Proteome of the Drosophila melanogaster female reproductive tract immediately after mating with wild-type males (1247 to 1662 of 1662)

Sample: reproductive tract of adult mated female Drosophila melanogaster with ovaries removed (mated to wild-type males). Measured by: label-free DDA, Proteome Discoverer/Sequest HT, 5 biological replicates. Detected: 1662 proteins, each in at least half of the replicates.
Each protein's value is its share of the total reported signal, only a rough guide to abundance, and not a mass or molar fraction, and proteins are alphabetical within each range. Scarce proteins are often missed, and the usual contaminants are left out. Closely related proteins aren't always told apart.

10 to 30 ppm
{"Gene name": "alpha-PheRS", "Protein name": "Phenylalanine--tRNA ligase alpha subunit"}
{"Gene name": "Ank2", "Protein name": "Ankyrin 2, isoform S"}
{"Gene name": "AP-2alpha", "Protein name": "AP-2 complex subunit alpha"}
{"Gene name": "Atx2", "Protein name": "Ataxin-2 homolog"}
{"Gene name": "Cftr", "Protein name": "CF transmembrane conductance regulator, isoform A"}
{"Gene name": "CG1299", "Protein name": "CLIP domain-containing serine protease"}
{"Gene name": "CG13282", "Protein name": "Uncharacterized protein, isoform A"}
{"Gene name": "CG30122", "Protein name": "Uncharacterized protein, isoform C"}
{"Gene name": "CG31607", "Protein name": "RE27850p"}
{"Gene name": "CG3788", "Protein name": "Uridine phosphorylase"}
{"Gene name": "CG4390", "Protein name": "S-formylglutathione hydrolase"}
{"Gene name": "CG4747", "Protein name": "Glyoxylate reductase 1 homolog"}
{"Gene name": "CG5045", "Protein name": "ATP-dependent Clp protease proteolytic subunit"}
{"Gene name": "CG5171", "Protein name": "Trehalose 6-phosphate phosphatase"}
{"Gene name": "CG6707", "Protein name": "Phosphatidylinositol-4,5-bisphosphate 4-phosphatase"}
{"Gene name": "CG7523", "Protein name": "Transmembrane protein 192"}
{"Gene name": "CG7777", "Protein name": "Prip, isoform A"}
{"Gene name": "CG7900", "Protein name": "Amidase domain-containing protein"}
{"Gene name": "CG9427", "Protein name": "Uncharacterized protein, isoform B"}
{"Gene name": "CkIIbeta", "Protein name": "Casein kinase II subunit beta"}
{"Gene name": "Cyp12a5", "Protein name": "Probable cytochrome P450 12a5, mitochondrial"}
{"Gene name": "D2hgdh", "Protein name": "D-2-hydroxyglutarate dehydrogenase, mitochondrial"}
{"Gene name": "Dmel\\CG14830", "Protein name": "FI19525p1"}
{"Gene name": "Dmel\\CG16739", "Protein name": "IP08031p"}
{"Gene name": "Dmel\\CG31245", "Protein name": "FI21919p1"}
{"Gene name": "Dmel\\CG9394", "Protein name": "RH02475p"}
{"Gene name": "dy", "Protein name": "Dusky"}
{"Gene name": "eIF3-S9", "Protein name": "Eukaryotic translation initiation factor 3 subunit B"}
{"Gene name": "Elongin-C", "Protein name": "Elongin-C"}
{"Gene name": "Gp210", "Protein name": "Nuclear pore membrane glycoprotein 210"}
{"Gene name": "hzg", "Protein name": "Phosphatase Herzog"}
{"Gene name": "kcc", "Protein name": "Kazachoc, isoform D"}
{"Gene name": "Lasp", "Protein name": "LIM and SH3 domain protein Lasp"}
{"Gene name": "Menl-2", "Protein name": "AT04275p"}
{"Gene name": "Nph", "Protein name": "GEO09167p1"}
{"Gene name": "par-1", "Protein name": "Par-1, isoform L"}
{"Gene name": "Prosalpha2", "Protein name": "Proteasome subunit alpha type-2"}
{"Gene name": "Rab10", "Protein name": "LD39986p"}
{"Gene name": "Ref1", "Protein name": "LD24793p"}
{"Gene name": "SmB", "Protein name": "Small nuclear ribonucleoprotein-associated protein B"}
{"Gene name": "Tom40", "Protein name": "Translocase of outer membrane 40, isoform C"}
{"Gene name": "ttm50", "Protein name": "Mitochondrial import inner membrane translocase subunit TIM50"}
{"Gene name": "tyn", "Protein name": "RE15579p"}
{"Gene name": "Ugt58Fa", "Protein name": "Glucuronosyltransferase"}

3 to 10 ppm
{"Gene": 13506, "Protein name": "FI23916p1"}
{"Gene": "825-Oak", "Protein name": "825-Oak"}
{"Gene": "Aats-asp", "Protein name": "Aspartate--tRNA ligase, cytoplasmic"}
{"Gene": "Acox1", "Protein name": "Acyl-coenzyme A oxidase 1"}
{"Gene": "Act88F", "Protein name": "Actin, indirect flight muscle"}
{"Gene": "Adam", "Protein name": "Eukaryotic translation initiation factor 3 subunit J"}
{"Gene": "Adi1", "Protein name": "Acireductone dioxygenase"}
{"Gene": "Adss", "Protein name": "Adenylosuccinate synthetase"}
{"Gene": "AGO2", "Protein name": "Protein argonaute-2"}
{"Gene": "Ak2", "Protein name": "Adenylate kinase 2"}
{"Gene": "AnxB11", "Protein name": "Annexin B11"}
{"Gene": "AP-50", "Protein name": "Adaptor protein complex 2, mu subunit, isoform A"}
{"Gene": "Ar4", "Protein name": "LD24696p"}
{"Gene": "axo", "Protein name": "Axotactin"}
{"Gene": "Bap", "Protein name": "AP complex subunit beta"}
{"Gene": "BcDNA.GH02384", "Protein name": "BcDNA.GH02384"}
{"Gene": "bic", "Protein name": "Transcription factor BTF3"}
{"Gene": "blp", "Protein name": "Mitochondrial import inner membrane translocase subunit Tim16"}
{"Gene": "BubR1", "Protein name": "Bub1-related kinase"}
{"Gene": "BVR", "Protein name": "TA01656p1"}
{"Gene": "Caf1-55", "Protein name": "Chromatin assembly factor 1 p55 subunit"}
{"Gene": "CalpB", "Protein name": "Calpain-B, isoform B"}
{"Gene": "CG10249", "Protein name": "Kank, isoform B"}
{"Gene": "CG10602", "Protein name": "Leukotriene A(4) hydrolase"}
{"Gene": "CG10627", "Protein name": "Phosphoacetylglucosamine mutase"}
{"Gene": "CG10992", "Protein name": "Cathepsin B1, isoform A"}
{"Gene": "CG12027", "Protein name": "ATP synthase-coupling factor 6, mitochondrial"}
{"Gene": "CG13337", "Protein name": "Uncharacterized protein, isoform A"}
{"Gene": "CG14516", "Protein name": "Aminopeptidase"}
{"Gene": "CG15067", "Protein name": "Bomanin bicipital 2, isoform A"}
{"Gene": "CG15080", "Protein name": "Mucin-5AC"}
{"Gene": "CG15100", "Protein name": "Methionine--tRNA ligase, cytoplasmic"}
{"Gene": "CG17337", "Protein name": "Cytosolic non-specific dipeptidase 2, isoform C"}
{"Gene": "CG17514", "Protein name": "Lethal (3) 80Fj, isoform A"}
{"Gene": "CG17593", "Protein name": "Coiled-coil domain-containing protein 47"}
{"Gene": "CG18193", "Protein name": "Cytochrome c oxidase subunit 7A-like"}
{"Gene": "CG18507", "Protein name": "Uncharacterized protein, isoform E"}
{"Gene": "CG18522", "Protein name": "Aldehyde oxidase 1"}
{"Gene": "CG30410", "Protein name": "Ribose-5-phosphate isomerase"}
{"Gene": "CG31515", "Protein name": "BPTI/Kunitz inhibitor domain-containing protein"}
{"Gene": "CG31686", "Protein name": "RH13166p"}
{"Gene": "CG3566", "Protein name": "Cytochrome b5"}
{"Gene": "CG3590", "Protein name": "Adenylosuccinate lyase"}
{"Gene": "CG3809", "Protein name": "Adenosine kinase"}
{"Gene": "CG42351", "Protein name": "Jabba, isoform E"}
{"Gene": "CG42668", "Protein name": "Oxysterol-binding protein"}
{"Gene": "CG42708", "Protein name": "Glutaminase"}
{"Gene": "CG42748", "Protein name": "Uncharacterized protein, isoform G"}
{"Gene": "CG43703", "Protein name": "BPTI/Kunitz inhibitor domain-containing protein"}
{"Gene": "CG45546", "Protein name": "TIL domain-containing protein"}
{"Gene": "CG4562", "Protein name": "Multidrug resistance protein 5, isoform E"}
{"Gene": "CG4849", "Protein name": "116 kDa U5 small nuclear ribonucleoprotein component"}
{"Gene": "CG4991", "Protein name": "Uncharacterized protein, isoform D"}
{"Gene": "CG5122", "Protein name": "Carn_acyltransf domain-containing protein"}
{"Gene": "CG5381", "Protein name": "Uncharacterized protein, isoform A"}
{"Gene": "CG5384", "Protein name": "Ubiquitin carboxyl-terminal hydrolase"}
{"Gene": "CG5885", "Protein name": "Signal sequence receptor subunit gamma"}
{"Gene": "CG5991", "Protein name": "Phosphatidylserine decarboxylase proenzyme, mitochondrial"}
{"Gene": "CG6168", "Protein name": "Glutaminyl-peptide cyclotransferase"}
{"Gene": "CG6206", "Protein name": "Alpha-mannosidase"}
{"Gene": "CG6209", "Protein name": "Axoneme-associated protein mst101(2)"}
{"Gene": "CG6230", "Protein name": "Cation-transporting ATPase"}
{"Gene": "CG6357", "Protein name": "Cathepsin propeptide inhibitor domain-containing protein"}
{"Gene": "CG6673", "Protein name": "Glutathione S transferase O2, isoform B"}
{"Gene": "CG7484", "Protein name": "CG7484 protein"}
{"Gene": "CG7639", "Protein name": "SAM50-like protein CG7639"}
{"Gene": "CG7813", "Protein name": "ATP synthase subunit d, mitochondrial"}
{"Gene": "CG8102", "Protein name": "NADH dehydrogenase (Ubiquinone) 51 kDa subunit-like 2, isoform A"}
{"Gene": "CG8278", "Protein name": "GH17930p"}
{"Gene": "CG8417", "Protein name": "Mannose-6-phosphate isomerase"}
{"Gene": "CG8525", "Protein name": "2-deoxy-D-ribose 5-phosphate aldolase"}
{"Gene": "CG8552", "Protein name": "Phosphatidic acid phospholipase A1, isoform D"}
{"Gene": "CG9399", "Protein name": "Mitochondrial pyruvate carrier"}
{"Gene": "cl", "Protein name": "Thioredoxin domain-containing protein 17"}
{"Gene": "Coq9", "Protein name": "Ubiquinone biosynthesis protein COQ9, mitochondrial"}
{"Gene": "Cp190", "Protein name": "Centrosome-associated zinc finger protein Cp190"}
{"Gene": "Cpr51A", "Protein name": "Cuticular protein 51A"}
{"Gene": "Cpr73D", "Protein name": "Cuticular protein 73D, isoform B"}
{"Gene": "Cpr97Eb", "Protein name": "Cuticular protein 97Eb"}
{"Gene": "crb", "Protein name": "Protein crumbs"}
{"Gene": "Creld", "Protein name": "RE58433p"}
{"Gene": "CT42567", "Protein name": "Putative inorganic phosphate cotransporter"}
{"Gene": "CtsL2", "Protein name": "LD36817p"}
{"Gene": "Cyp12a4", "Protein name": "Probable cytochrome P450 12a4, mitochondrial"}
{"Gene": "Cyp28a5", "Protein name": "Probable cytochrome P450 28a5"}
{"Gene": "Cyp6a17", "Protein name": "Cytochrome P450-6a17, isoform B"}
{"Gene": "Cyp6a20", "Protein name": "Probable cytochrome P450 6a20"}
{"Gene": "Dak1", "Protein name": "UMP-CMP kinase"}
{"Gene": "Dhc93AB", "Protein name": "Dynein heavy chain at 93AB, isoform B"}
{"Gene": "Dhpr", "Protein name": "Dihydropteridine reductase"}
{"Gene": "Dif", "Protein name": "Dorsal-related immunity factor, isoform D"}
{"Gene": "djl", "Protein name": "Don juan like"}
{"Gene": "Dmel\\CG10562", "Protein name": "GH10454p"}
{"Gene": "Dmel\\CG11790", "Protein name": "GH08893p"}
{"Gene": "Dmel\\CG11980", "Protein name": "RE51612p"}
{"Gene": "Dmel\\CG12065", "Protein name": "GH15213p"}
{"Gene": "Dmel\\CG13117", "Protein name": "GEO07195p1"}
{"Gene": "Dmel\\CG13907", "Protein name": "GH22266p"}
{"Gene": "Dmel\\CG14419", "Protein name": "RH61722p"}
{"Gene": "Dmel\\CG1486", "Protein name": "Pyridoxal-dependent decarboxylase domain-containing protein 1"}
{"Gene": "Dmel\\CG15201", "Protein name": "GEO11412p1"}
{"Gene": "Dmel\\CG18130", "Protein name": "FI06001p"}
{"Gene": "Dmel\\CG30197", "Protein name": "GEO08105p1"}
{"Gene": "Dmel\\CG31161", "Protein name": "FI06006p"}
{"Gene": "Dmel\\CG31676", "Protein name": "GEO08323p1"}
{"Gene": "Dmel\\CG31705", "Protein name": "BcDNA.GH07269"}
{"Gene": "Dmel\\CG3663", "Protein name": "Isochorismatase domain-containing protein 1"}
{"Gene": "Dmel\\CG6484", "Protein name": "GH21490p"}
{"Gene": "Dmel\\CG8778", "Protein name": "SD19268p"}
{"Gene": "Dmel\\CG9281", "Protein name": "ATP-binding cassette sub-family F member 2"}
{"Gene": "Dmel\\CG9360", "Protein name": "RH17287p"}
{"Gene": "Dmel\\CG9717", "Protein name": "RE02508p"}
{"Gene": "Drp1", "Protein name": "Dynamin-1-like protein"}
{"Gene": "eas", "Protein name": "Ethanolamine kinase"}
{"Gene": "Ef1alpha100E", "Protein name": "Elongation factor 1-alpha"}
{"Gene": "eIF3f1", "Protein name": "Eukaryotic translation initiation factor 3 subunit F-1"}
{"Gene": "Eip55E", "Protein name": "Gamma-cystathionase"}
{"Gene": "Fas1", "Protein name": "Fasciclin 1, isoform G"}
{"Gene": "Fkbp13", "Protein name": "Peptidylprolyl isomerase"}
{"Gene": "flw", "Protein name": "Serine/threonine-protein phosphatase"}
{"Gene": "Fmr1", "Protein name": "Fmr1, isoform G"}
{"Gene": "Fs(2)Ket", "Protein name": "Importin subunit beta"}
{"Gene": "G6pd", "Protein name": "Glucose-6-phosphate 1-dehydrogenase"}
{"Gene": "GalNAc-T2", "Protein name": "Polypeptide N-acetylgalactosaminyltransferase"}
{"Gene": "Galphaq", "Protein name": "G protein alpha q subunit"}
{"Gene": "Galt", "Protein name": "Galactose-1-phosphate uridylyltransferase"}
{"Gene": "GH07925p", "Protein name": "Short/branched chain specific acyl-CoA dehydrogenase, mitochondrial"}
{"Gene": "Gip", "Protein name": "Putative hydroxypyruvate isomerase"}
{"Gene": "gish", "Protein name": "Gilgamesh, isoform C"}
{"Gene": "Gli", "Protein name": "FI18641p1"}
{"Gene": "GlnRS", "Protein name": "Probable glutamine--tRNA ligase"}
{"Gene": "Glts", "Protein name": "Glutamate synthase [NADH]"}
{"Gene": "GlyRS", "Protein name": "Glycine--tRNA ligase"}
{"Gene": "GM130", "Protein name": "Golgi matrix protein 130 kD"}
{"Gene": "GstT4", "Protein name": "GH16740p"}
{"Gene": "Hibadh", "Protein name": "3-hydroxyisobutyrate dehydrogenase, mitochondrial"}
{"Gene": "homer", "Protein name": "Homer"}
{"Gene": "Hrs", "Protein name": "Hepatocyte growth factor-regulated tyrosine kinase substrate"}
{"Gene": "hubl", "Protein name": "Hug-bell, isoform A"}
{"Gene": "i207", "Protein name": "FI20216p1"}
{"Gene": "Idgf1", "Protein name": "Chitinase-like protein Idgf1"}
{"Gene": "Imp", "Protein name": "IGF-II mRNA-binding protein, isoform K"}
{"Gene": "Jhbp12", "Protein name": "Juvenile hormone binding protein 12"}
{"Gene": "Jhbp13", "Protein name": "GH20621p"}
{"Gene": "jp", "Protein name": "GH28348p"}
{"Gene": "kl-5", "Protein name": "Male fertility factor kl5"}
{"Gene": "l(1)G0320", "Protein name": "Signal sequence receptor subunit alpha"}
{"Gene": "l(2)tid", "Protein name": "DnaJ homolog l(2)tid, mitochondrial"}
{"Gene": "l(3)82Fd", "Protein name": "Mustard, isoform X"}
{"Gene": "Lac", "Protein name": "Lachesin"}
{"Gene": "lectin-21Ca", "Protein name": "IP21085p"}
{"Gene": "Lsp2", "Protein name": "Larval serum protein 2, isoform B"}
{"Gene": "me31B", "Protein name": "ATP-dependent RNA helicase me31b"}
{"Gene": "Mkk4", "Protein name": "MAP kinase kinase 4, isoform A"}
{"Gene": "mRpL24", "Protein name": "Large ribosomal subunit protein uL24m"}
{"Gene": "msn", "Protein name": "Misshapen, isoform A"}
{"Gene": "Mtor", "Protein name": "Nucleoprotein TPR"}
{"Gene": "Mtp", "Protein name": "Microsomal triacylglycerol transfer protein"}
{"Gene": "Mtx2", "Protein name": "LD33138p"}
{"Gene": "ND-24L", "Protein name": "AT21479p"}
{"Gene": "Nfs1", "Protein name": "Cysteine desulfurase, mitochondrial"}
{"Gene": "nonA", "Protein name": "No on or off transient A, isoform D"}
{"Gene": "Nop10", "Protein name": "H/ACA ribonucleoprotein complex subunit 3"}
{"Gene": "Nop56", "Protein name": "Nucleolar protein 56"}
{"Gene": "Nop60B", "Protein name": "H/ACA ribonucleoprotein complex subunit 4"}
{"Gene": "Nsf2", "Protein name": "Vesicle-fusing ATPase 2"}
{"Gene": "Ntf-2", "Protein name": "NTF2-related export protein"}
{"Gene": "Nup50", "Protein name": "Nuclear pore complex protein Nup50"}
{"Gene": "Osbp", "Protein name": "Oxysterol-binding protein"}
{"Gene": "OstStt3", "Protein name": "Dolichyl-diphosphooligosaccharide--protein glycotransferase"}
{"Gene": "osy", "Protein name": "Oskyddad, isoform A"}
{"Gene": "Ote", "Protein name": "Otefin"}
{"Gene": "ox", "Protein name": "Cytochrome b-c1 complex subunit 9"}
{"Gene": "Patj", "Protein name": "Patj homolog"}
{"Gene": "Pdk", "Protein name": "Protein-serine/threonine kinase"}
{"Gene": "Pfrx", "Protein name": "6-phosphofructo-2-kinase"}
{"Gene": "Phk-3", "Protein name": "GEO07322p1"}
{"Gene": "PI4KIIIalpha", "Protein name": "Phosphatidylinositol 4-kinase III alpha, isoform D"}
{"Gene": "Picot", "Protein name": "Picot, isoform C"}
{"Gene": "plexA", "Protein name": "Plexin A, isoform A"}
{"Gene": "prominin-like", "Protein name": "Prominin-like, isoform F"}
{"Gene": "puml", "Protein name": "1-acylglycerol-3-phosphate O-acyltransferase ABHD5"}
{"Gene": "Pvr", "Protein name": "PDGF-and VEGF-receptor related, isoform E"}
{"Gene": "Rab14", "Protein name": "Ras-related protein Rab-14"}
{"Gene": "Rab4", "Protein name": "Rab4 protein"}
{"Gene": "Rad23", "Protein name": "UV excision repair protein RAD23"}
{"Gene": "RagC-D", "Protein name": "GH16429p"}
{"Gene": "RanGAP", "Protein name": "Ran GTPase-activating protein"}
{"Gene": "Rbcn-3B", "Protein name": "Rabconnectin-3B, isoform A"}
{"Gene": "REG", "Protein name": "LD45860p"}
{"Gene": "Reg-2", "Protein name": "Rhythmically expressed gene 2 protein"}
{"Gene": "rin", "Protein name": "AT27578p"}
{"Gene": "rl", "Protein name": "Mitogen-activated protein kinase ERK-A"}
{"Gene": "row", "Protein name": "Relative of woc, isoform C"}
{"Gene": "Rsbp15", "Protein name": "AT09290p"}
{"Gene": "Rsph9", "Protein name": "Radial spoke head protein 9 homolog"}
{"Gene": "S-Lap3", "Protein name": "Cytosol aminopeptidase"}
{"Gene": "S-Lap7", "Protein name": "Cytosol aminopeptidase"}
{"Gene": "Sara", "Protein name": "Zinc finger FYVE domain-containing protein"}
{"Gene": "scb", "Protein name": "Integrin alpha-PS3"}
{"Gene": "Sec61alpha", "Protein name": "DSec61alpha"}
{"Gene": "Slh", "Protein name": "Protein sly1 homolog"}
{"Gene": "Sord2", "Protein name": "Sorbitol dehydrogenase"}
{"Gene": "SPARC", "Protein name": "BM-40"}
{"Gene": "Sph242", "Protein name": "Phenoloxidase-activating factor 2"}
{"Gene": "Sps1", "Protein name": "Inactive selenide, water dikinase-like protein"}
{"Gene": "Spt5", "Protein name": "Transcription elongation factor SPT5"}
{"Gene": "Srlp", "Protein name": "LP03547p"}
{"Gene": "Srp72", "Protein name": "Signal recognition particle subunit SRP72"}
{"Gene": "Stim", "Protein name": "Stromal interaction molecule homolog"}
{"Gene": "stv", "Protein name": "Starvin, isoform F"}
{"Gene": "t", "Protein name": "Beta-alanyl-dopamine/carcinine hydrolase"}
{"Gene": "T-cp1", "Protein name": "CCT-alpha"}
{"Gene": "Tango13", "Protein name": "Protein-tyrosine sulfotransferase"}
{"Gene": "tnc", "Protein name": "Tenectin isoform 1"}
{"Gene": "Top2", "Protein name": "DNA topoisomerase 2"}
{"Gene": "TRAM", "Protein name": "Translocating chain-associated membrane protein"}
{"Gene": "Tsp", "Protein name": "Thrombospondin, isoform A"}
{"Gene": "Tspo", "Protein name": "GH02075p"}
{"Gene": "Uba1", "Protein name": "Ubiquitin-activating enzyme E1"}
{"Gene": "Uch", "Protein name": "Ubiquitin carboxyl-terminal hydrolase"}
{"Gene": "uzip", "Protein name": "Protein unzipped"}
{"Gene": "Vdup1", "Protein name": "FI21816p1"}
{"Gene": "veli", "Protein name": "Protein lin-7 homolog"}
{"Gene": "Vha68-3", "Protein name": "H(+)-transporting two-sector ATPase"}
{"Gene": "vig", "Protein name": "LD07162p"}
{"Gene": "YME1L", "Protein name": "ATP-dependent zinc metalloprotease YME1L"}
{"Gene": "ymp", "Protein name": "AT03213p"}

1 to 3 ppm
{"Gene": "Aats-val", "Name": "Valyl-tRNA synthetase"}
{"Gene": "Ahcy", "Name": "Adenosylhomocysteinase"}
{"Gene": "alc", "Name": "Alicorn, isoform A"}
{"Gene": "anon-WO0172774.24", "Name": "UBX domain-containing protein 4"}
{"Gene": "AnxB10", "Name": "Annexin B10"}
{"Gene": "Aos1", "Name": "Activator of SUMO 1"}
{"Gene": "arg", "Name": "Arginase"}
{"Gene": "arm", "Name": "Armadillo segment polarity protein"}
{"Gene": "CalpA", "Name": "Calpain-A, isoform C"}
{"Gene": "cass", "Name": "Apoptosis inhibitor 5 homolog"}
{"Gene": "CG10417", "Name": "Probable protein phosphatase CG10417"}
{"Gene": "CG11089", "Name": "5-aminoimidazole-4-carboxamide ribonucleotide formyltransferase"}
{"Gene": "CG11423", "Name": "Complex I-51kD"}
{"Gene": "CG11835", "Name": "Transcription factor BTF3"}
{"Gene": "CG13422", "Name": "GNBP-like 3"}
{"Gene": "CG14184", "Name": "Late endosomal/lysosomal adaptor and MAPK and MTOR activator 1"}
{"Gene": "CG18301", "Name": "Lipase"}
{"Gene": "CG2658", "Name": "Paraplegin, isoform A"}
{"Gene": "CG31029", "Name": "Uncharacterized protein"}
{"Gene": "CG31098", "Name": "CHK domain-containing protein"}
{"Gene": "CG31472", "Name": "Pyridoxal 5'-phosphate synthase"}
{"Gene": "CG32082", "Name": "Insulin receptor substrate 53 kDa, isoform A"}
{"Gene": "CG3493", "Name": "Golgin-245"}
{"Gene": "CG42669", "Name": "Supervillin, isoform X"}
{"Gene": "CG42795", "Name": "TBC1 domain family member 30"}
{"Gene": "CG43397", "Name": "Uncharacterized protein, isoform A"}
{"Gene": "CG4670", "Name": "Sulfhydryl oxidase"}
{"Gene": "CG5382", "Name": "Zinc finger protein-like 1 homolog"}
{"Gene": "CG5599", "Name": "Dihydrolipoamide acetyltransferase component of pyruvate dehydrogenase complex"}
{"Gene": "CG6453", "Name": "Glucosidase 2 subunit beta"}
{"Gene": "CG8399", "Name": "Putative ferric-chelate reductase 1 homolog"}
{"Gene": "CG8486", "Name": "Piezo-type mechanosensitive ion channel component"}
{"Gene": "CG8740", "Name": "Bloated, isoform E"}
{"Gene": "CG9331", "Name": "Glyoxylate reductase/hydroxypyruvate reductase"}
{"Gene": "Cka", "Name": "Connector of kinase to AP-1, isoform F"}
{"Gene": "CT9987", "Name": "GH07301p"}
{"Gene": "Cyt-c1L", "Name": "Cytochrome c1, heme protein, mitochondrial"}
{"Gene": "Dg", "Name": "Alpha-dystroglycan"}
{"Gene": "dia", "Name": "Diaphanous, isoform D"}
{"Gene": "Dmel\\CG10211", "Name": "LD42267p"}
{"Gene": "Dmel\\CG11333", "Name": "Isochorismatase domain-containing protein 1"}
{"Gene": "Dmel\\CG11771", "Name": "LD37516p"}
{"Gene": "Dmel\\CG12171", "Name": "RE01652p"}
{"Gene": "Dmel\\CG1309", "Name": "GH07444p"}
{"Gene": "Dmel\\CG1635", "Name": "LD44914p"}
{"Gene": "Dmel\\CG1737", "Name": "FI19420p1"}
{"Gene": "Dmel\\CG3345", "Name": "GH27858p"}
{"Gene": "Dmel\\CG3842", "Name": "GH10714p"}
{"Gene": "Dmel\\CG5112", "Name": "LD38433p"}
{"Gene": "Dmel\\CG9519", "Name": "GH23626p"}
{"Gene": "DppIII", "Name": "Dipeptidyl peptidase 3"}
{"Gene": "Ect4", "Name": "ADP-ribosyl cyclase/cyclic ADP-ribose hydrolase"}
{"Gene": "EG:103E12.2", "Name": "GH18858p"}
{"Gene": "eIF-4B", "Name": "Eukaryotic initiation factor 4B"}
{"Gene": "eIF3k", "Name": "Eukaryotic translation initiation factor 3 subunit K"}
{"Gene": "Elf", "Name": "Eukaryotic translation release factor 3, isoform C"}
{"Gene": "Fim", "Name": "FI19014p1"}
{"Gene": "Fitm2", "Name": "Acyl-coenzyme A diphosphatase FITM2"}
{"Gene": "fliI", "Name": "Protein flightless-1"}
{"Gene": "fray", "Name": "Frayed, isoform J"}
{"Gene": "Gar1", "Name": "H/ACA ribonucleoprotein complex subunit 1"}
{"Gene": "GckIII", "Name": "non-specific serine/threonine protein kinase"}
{"Gene": "Gmap", "Name": "Golgi microtubule-associated protein, isoform A"}
{"Gene": "Grasp65", "Name": "Grasp65"}
{"Gene": "Grx5", "Name": "Glutaredoxin-related protein 5, mitochondrial"}
{"Gene": "hfp", "Name": "Poly(U)-binding-splicing factor hfp"}
{"Gene": "Hmt-1", "Name": "Heavy metal tolerance factor 1"}
{"Gene": "kl-3", "Name": "Male fertility factor kl3"}
{"Gene": "larp", "Name": "La-related protein 1"}
{"Gene": "LKR", "Name": "Lysine ketoglutarate reductase"}
{"Gene": "lola", "Name": "Longitudinals lacking protein, isoforms H/M/V"}
{"Gene": "Lon", "Name": "Lon protease homolog, mitochondrial"}
{"Gene": "LpR2", "Name": "GH26833p"}
{"Gene": "Ltn1", "Name": "E3 ubiquitin-protein ligase listerin"}
{"Gene": "lva", "Name": "Lava lamp, isoform D"}
{"Gene": "mask", "Name": "Multiple ankyrin repeats single KH domain, isoform E"}
{"Gene": "Menl-1", "Name": "Malic enzyme"}
{"Gene": "Mi-2", "Name": "Mi-2, isoform D"}
{"Gene": "mlt", "Name": "GH13040p"}
{"Gene": "mRpL2", "Name": "Mitochondrial ribosomal protein L2"}
{"Gene": "mRpS16", "Name": "Small ribosomal subunit protein bS16m"}
{"Gene": "mRpS29", "Name": "Small ribosomal subunit protein mS29"}
{"Gene": "Myo10A", "Name": "Myosin 10A, isoform C"}
{"Gene": "Nopp140", "Name": "Nopp140, isoform E"}
{"Gene": "NTPase", "Name": "nucleoside diphosphate phosphatase"}
{"Gene": "OXA1L", "Name": "BcDNA.GH02220"}
{"Gene": "Papss", "Name": "3'-phosphoadenosine-5'-phosphosulfate synthase"}
{"Gene": "Pde1c", "Name": "Phosphodiesterase"}
{"Gene": "poe", "Name": "Protein purity of essence"}
{"Gene": "POLDIP2", "Name": "GH11824p"}
{"Gene": "pont", "Name": "RuvB-like helicase 1"}
{"Gene": "Rap2l", "Name": "small monomeric GTPase"}
{"Gene": "Rbcn-3A", "Name": "Rabconnectin-3A"}
{"Gene": "Rcc1", "Name": "Regulator of chromosome condensation"}
{"Gene": "rno", "Name": "PHD finger protein rhinoceros"}
{"Gene": "Roe1", "Name": "GrpE protein homolog, mitochondrial"}
{"Gene": "rok", "Name": "Non-specific serine/threonine protein kinase"}
{"Gene": "Rtn4ip1", "Name": "NAD(P)H oxidoreductase RTN4IP1, mitochondrial"}
{"Gene": "S-Lap2", "Name": "Cytosol aminopeptidase"}
{"Gene": "S-Lap8", "Name": "Cytosol aminopeptidase"}
{"Gene": "shi", "Name": "Dynamin"}
{"Gene": "Spn42Da", "Name": "IP16419p"}
{"Gene": "Srp54k", "Name": "Signal recognition particle 54 kDa protein"}
{"Gene": "ste24a", "Name": "CAAX prenyl protease"}
{"Gene": "svr", "Name": "Carboxypeptidase D"}
{"Gene": "Uch-L3", "Name": "Ubiquitin carboxyl-terminal hydrolase"}
{"Gene": "Uggt", "Name": "UDP-glucose:glycoprotein glucosyltransferase"}
{"Gene": "Urod", "Name": "Uroporphyrinogen decarboxylase"}
{"Gene": "vib", "Name": "Vibrator, isoform B"}
{"Gene": "yellow-e", "Name": "RE55542p"}
{"Gene": "Yif1", "Name": "Protein YIF1"}

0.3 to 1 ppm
{"Gene name": "alphaSnap", "Protein name": "Alpha-soluble NSF attachment protein"}
{"Gene name": "AP-1gamma", "Protein name": "AP-1 complex subunit gamma"}
{"Gene name": "CG10732", "Protein name": "Combover, isoform B"}
{"Gene name": "CG11334", "Protein name": "Methylthioribose-1-phosphate isomerase"}
{"Gene name": "CG30291", "Protein name": "CDK5RAP3 protein homolog"}
{"Gene name": "CG42354", "Protein name": "Uncharacterized protein, isoform F"}
{"Gene name": "CG8177", "Protein name": "Anion exchange protein"}
{"Gene name": "CG9149", "Protein name": "Acetyl-CoA acetyltransferase 2"}
{"Gene name": "CG9932", "Protein name": "Uncharacterized protein, isoform C"}
{"Gene name": "Cip4", "Protein name": "Cdc42-interacting protein 4, isoform C"}
{"Gene name": "DJ-1alpha", "Protein name": "Protein DJ-1alpha"}
{"Gene name": "Dmel\\CG5062", "Protein name": "Cilia- and flagella-associated protein 45"}
{"Gene name": "Dpy-30L2", "Protein name": "Dpy-30-like 2, isoform A"}
{"Gene name": "dro4", "Protein name": "Dro4 protein"}
{"Gene name": "Elp6", "Protein name": "Elongator complex protein 6"}
{"Gene name": "epsilonCOP", "Protein name": "Coatomer subunit epsilon"}
{"Gene name": "mbt", "Protein name": "Serine/threonine-protein kinase PAK mbt"}
{"Gene name": "mRpS22", "Protein name": "GH07821p"}
{"Gene name": "Psn", "Protein name": "Presenilin homolog"}
{"Gene name": "Rsph1", "Protein name": "AT19426p"}
{"Gene name": "Rsph3", "Protein name": "GH13213p"}
{"Gene name": "S-Lap5", "Protein name": "Cytosol aminopeptidase"}
{"Gene name": "SNF1A", "Protein name": "Non-specific serine/threonine protein kinase"}
{"Gene name": "Spn31A", "Protein name": "MIP05602p"}
{"Gene name": "su(r)", "Protein name": "Dihydropyrimidine dehydrogenase"}
{"Gene name": "sxc", "Protein name": "Protein O-GlcNAc transferase"}
{"Gene name": "Tep2", "Protein name": "Thioester-containing protein 2, isoform F"}
{"Gene name": "Ubpy", "Protein name": "Ubiquitin carboxyl-terminal hydrolase"}

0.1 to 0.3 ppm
{"Gene name": "CG42682", "Protein": "Seminal fluid protein"}
{"Gene name": "Ciz1", "Protein": "Ciz1 zinc finger protein, isoform A"}
{"Gene name": "Dmel\\CG17032", "Protein": "RE41485p"}
{"Gene name": "Rpn5", "Protein": "GH11341p"}
{"Gene name": "Trp1", "Protein": "Translocation protein SEC62"}